# 5,6-Dihydrothymine

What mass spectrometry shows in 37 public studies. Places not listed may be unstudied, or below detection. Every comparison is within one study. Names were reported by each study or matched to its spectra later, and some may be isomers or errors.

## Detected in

- blood plasma (Homo sapiens) | 8 studies
- blood plasma (Mus musculus) | 3 studies
- kidney (Mus musculus) | 3 studies
- cerebrospinal fluid (Homo sapiens) | 2 studies
- platelets (Homo sapiens) | 2 studies
- red blood cells (Homo sapiens) | 2 studies
- feces (Mus musculus) | 2 studies
- liver (Mus musculus) | 2 studies
- spleen (Mus musculus) | 2 studies
- blood serum (Mus musculus) | 2 studies
- bone marrow-derived macrophages (Mus musculus) | 2 studies
- blood plasma (Equus caballus) | 1 study
- urine (Homo sapiens) | 1 study
- MCF7 cells (Homo sapiens) | 1 study
- NCI/ADR-RES cells (Homo sapiens) | 1 study
- blood serum (Homo sapiens) | 1 study
- MDA-MB-453 cells (Homo sapiens) | 1 study
- blood (Homo sapiens) | 1 study
- A375 cells (Homo sapiens) | 1 study
- A375-VR cells (Homo sapiens) | 1 study
- MDS-L cells (Homo sapiens) | 1 study
- urine (Mus musculus) | 1 study
- urine (Mus musculus with Bacteroides thetaiotaomicron with Collinsella aerofaciens with Eubacterium rectale with Parabacteroides distasonis with Edwardsiella tarda) | 1 study
- urine (Mus musculus with Bacteroides thetaiotaomicron with Collinsella aerofaciens with Eubacterium rectale with Parabacteroides distasonis with Edwardsiella tarda with Clostridium sporogenes) | 1 study
- urine (Mus musculus with Bacteroides thetaiotaomicron) | 1 study
- urine (Mus musculus with Clostridium sporogenes) | 1 study
- urine (Mus musculus with Anaerostipes sp.) | 1 study
- urine (Mus musculus with Citrobacter portucalensis) | 1 study
- cecal contents (Mus musculus) | 1 study
- cecal contents (Mus musculus with Bacteroides thetaiotaomicron with Collinsella aerofaciens with Eubacterium rectale with Parabacteroides distasonis with Edwardsiella tarda) | 1 study
- cecal contents (Mus musculus with Bacteroides thetaiotaomicron with Collinsella aerofaciens with Eubacterium rectale with Parabacteroides distasonis with Edwardsiella tarda with Clostridium sporogenes) | 1 study
- cecal contents (Mus musculus with Bacteroides thetaiotaomicron) | 1 study
- cecal contents (Mus musculus with Clostridium sporogenes) | 1 study
- cecal contents (Mus musculus with Citrobacter portucalensis) | 1 study
- feces (Mus musculus with Bacteroides thetaiotaomicron with Collinsella aerofaciens with Eubacterium rectale with Parabacteroides distasonis with Edwardsiella tarda) | 1 study
- feces (Mus musculus with Bacteroides thetaiotaomicron with Collinsella aerofaciens with Eubacterium rectale with Parabacteroides distasonis with Edwardsiella tarda with Clostridium sporogenes) | 1 study
- feces (Mus musculus with Bacteroides thetaiotaomicron) | 1 study
- feces (Mus musculus with Clostridium sporogenes) | 1 study
- lung (Mus musculus) | 1 study
- peritoneal macrophages (Mus musculus) | 1 study
- red blood cells (Mus musculus) | 1 study
- heart (Mus musculus) | 1 study
- duodenum (Mus musculus) | 1 study
- brain (Mus musculus) | 1 study
- colon (Mus musculus) | 1 study
- 4T1 cells (Mus musculus) | 1 study
- hippocampus (Mus musculus) | 1 study
- bone marrow-derived macrophages (Mus musculus with Escherichia coli) | 1 study
- blood serum (Rattus norvegicus) | 1 study
- feces (microbial community with Panthera pardus) | 1 study
- feces (microbial community with Mus musculus) | 1 study

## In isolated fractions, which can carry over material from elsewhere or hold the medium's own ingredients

- induced neural stem cells, culture medium (Homo sapiens) | 1 study
- culture medium (Homo sapiens) | 1 study
- culture medium (Paenibacillus sp.) | 1 study

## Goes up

- trisomy 21 vs euploid controls — cerebrospinal fluid of people — 1.6x (n=50)
- Clostridium sporogenes mono-colonization vs germ-free — feces of adult male Swiss Webster mice — 2.1x (n=4)
- Berkeley sickle cell model vs wild type — liver of aged mice vs liver of aged C57BL/6 mice — 2x (n=8)
- ischemic acute kidney injury (7 days) vs sham surgery (7 days) — lung of adult male C57BL/6 mice — 1.6x (n=6)
- 4 °C with agitation vs 22 °C with agitation, day 7 of storage — donated human platelet concentrates in plasma — 1.9x (n=8)
- 4 °C with agitation vs 22 °C with agitation, day 14 of storage — donated human platelet concentrates in plasma — 3.2x (n=8)
- 4 °C without agitation vs 22 °C with agitation, day 7 of storage — donated human platelet concentrates in plasma — 1.8x (n=8)
- 4 °C without agitation vs 22 °C with agitation, day 14 of storage — donated human platelet concentrates in plasma — 3.3x (n=8)
- 7 Gy irradiation vs not irradiated, both saline-infused — spleen of mice — 1.8x (n=4)
- 8 Gy irradiation vs not irradiated, both saline-infused — spleen of mice — 1.5x (n=4)
- 9 Gy irradiation vs not irradiated, both saline-infused — spleen of mice — 2.1x (n=4)
- 10 Gy irradiation vs not irradiated, both saline-infused — spleen of mice — 1.9x (n=4); this study has 2 more such comparisons

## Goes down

- conventional microbiota vs germ-free — cecal contents of adult male Swiss Webster mice — 2.3x (n=3)
- MITOx30 (25 µM, 12 h) vs vehicle — human NCI/ADR-RES cancer cells — 1.6x (n=4)